PE 41:1

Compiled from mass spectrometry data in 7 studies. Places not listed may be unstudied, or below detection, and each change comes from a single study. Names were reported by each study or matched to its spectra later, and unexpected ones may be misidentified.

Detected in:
  sciatic nerve (Mus musculus); 3 studies
  blood plasma (Mus musculus); 2 studies
  kidney (Mus musculus); 2 studies
  22Rv1 cells (Homo sapiens); 1 study
  retina (Mus musculus); 1 study
  dorsal root ganglion (Mus musculus); 1 study
  distal colon (Rattus norvegicus); 1 study
  colon (Rattus norvegicus); 1 study
  intestinal neoplasm (Rattus norvegicus); 1 study